# Mgat3 – Beta-1,4-mannosyl-glycoprotein 4-beta-N-acetylglucosaminyltransferase, Mus musculus [Q10470]

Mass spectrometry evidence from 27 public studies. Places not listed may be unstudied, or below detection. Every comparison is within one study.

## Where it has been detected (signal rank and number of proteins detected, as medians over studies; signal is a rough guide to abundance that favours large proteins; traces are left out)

- colon epithelium (Mus musculus with Citrobacter rodentium)  no. 1600 of 6300 (1 study)
- intestinal epithelial cells  no. 2000 of 7300 (1 study)
- cerebrospinal fluid  no. 1100 of 2100 (2 studies, 950 to 1300)
- colon epithelial cells  no. 2000 of 5800 (4 studies, 1700 to 2400)
- proximal colon  no. 2400 of 5900 (1 study)
- small intestine epithelium  no. 2200 of 4900 (1 study)
- large intestine  no. 2900 of 7300 (1 study)
- intestinal crypts  no. 2100 of 3800 (2 studies, 2100 to 2200)
- distal colon  no. 2800 of 6000 (1 study)
- Paneth cells (Mus musculus with Salmonella enterica)  no. 2700 of 4600 (1 study)
- small intestine  no. 3300 of 6900 (1 study)
- Paneth cells  no. 2800 of 4600 (1 study)
- pancreatic islets  no. 3900 of 8500 (2 studies, 2000 to 5700)
- ileum  no. 3300 of 6100 (1 study)
- intestine  no. 3900 of 7800 (2 studies, 3200 to 4600)
- colon  no. 4200 of 8200 (4 studies, 2700 to 4600)
- kidney tubules  no. 3900 of 6100 (2 studies, 3600 to 4100)
- kidney  no. 4000 of 6200 (2 studies, 3500 to 4600)

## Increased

- mini-gut organoids grown from mouse Lgr5+ intestinal stem cells in Matrigel | differentiated enterocyte-like state (Wnt inhibition with IWP-2) vs crypt-like state (Wnt stimulation with CHIR99021) | 2.4x (n=3)
- mini-gut organoids grown in Matrigel from mouse Lgr5+ intestinal stem cells | differentiated (Wnt inhibition, IWP-2) vs crypt-like (Wnt stimulation, CHIR99021) | 2.2x (n=3)
- kidney of C57BL/6J mice | 4 weeks vs 1 week of age | 1.9x (n=10)

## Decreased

- proximal colon of mice | treated vs untreated | 1.5x (n=8)

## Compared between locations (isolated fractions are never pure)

- Mus musculus | distal vs proximal colon epithelium | 2.1x lower (n=4)